**Rc3h2 Roquin-2, Mus musculus**

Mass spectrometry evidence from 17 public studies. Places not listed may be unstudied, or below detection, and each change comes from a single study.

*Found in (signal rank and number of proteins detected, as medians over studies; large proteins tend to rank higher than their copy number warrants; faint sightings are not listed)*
- primary neurons | #2400 of 9200 (1 study)
- NIH-3T3 cells | #3000 of 6800 (1 study)
- brain | #4400 of 9700 (2 studies, 3600 to 5200)
- glomerulus | #3800 of 6300 (1 study)
- cortical neurons | #4900 of 8600 (1 study)
- hippocampal neurons | #5000 of 8000 (1 study)
- embryonic fibroblasts | #5500 of 9000 (1 study)
- striatum | #5600 of 8800 (1 study)

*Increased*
- Neisseria OMVs (50 µg/mL, 24 h) vs PBS [mouse macrophages in culture]: 6.3x (n=3)

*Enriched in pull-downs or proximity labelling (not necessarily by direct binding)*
- Myc-BirA*-TRIM67 deltaRING pull-down vs Myc-BirA* alone [streptavidin pull-downs of biotinylated proteins from cultured mouse embryonic cortical neurons]: 2.6x (n=2)
- BirA*-Roquin-1 pull-down vs BirA* alone [streptavidin pull-downs of BirA*-fusion proximity labeling in mouse embryonic fibroblasts (MEFs)]: 81x (n=4)
- BirA*-GIT1 proximity labelling vs BirA* alone [streptavidin pull-downs of biotinylated proteins from mouse im-PSC-C2 pancreatic fibroblasts]: quantified only in GIT1 bait (n=3)
- BirA*-TRIP6 proximity labelling vs BirA* alone [streptavidin pull-downs of biotinylated proteins from mouse im-PSC-C2 pancreatic fibroblasts]: quantified only in TRIP6 bait (n=3)
- Biotin-pd7SK pull-down vs scrambled Biotin-scr control [streptavidin pull-downs with biotinylated RNA oligonucleotides from lysate of mouse NSC-34 cells]: 13x (n=3)

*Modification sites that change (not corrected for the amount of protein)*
- S1015 phosphorylation (P0C090): HBSS starvation (1 h) vs fed DMEM, in ULK1-re-expressing cells [ULK1/ULK2 double knockout mouse embryonic fibroblasts]: 2.1x lower (n=5)
- T799 and/or S801 phosphorylation (P0C090): 4OHT induction of cRAF-ErT2 (2 h) vs non-induced, both with DMSO [Erk1-knockout, Erk2-null mouse embryonic stem cells expressing analogue-sensitive Erk2 Q103A and inducible cRAF-ErT2]: 1.6x higher (n=3)
- T982 phosphorylation (P0C090): antimycin A vs untreated, both unstimulated [mouse 3T3-L1 adipocytes differentiated in culture]: 4.6x higher (n=4)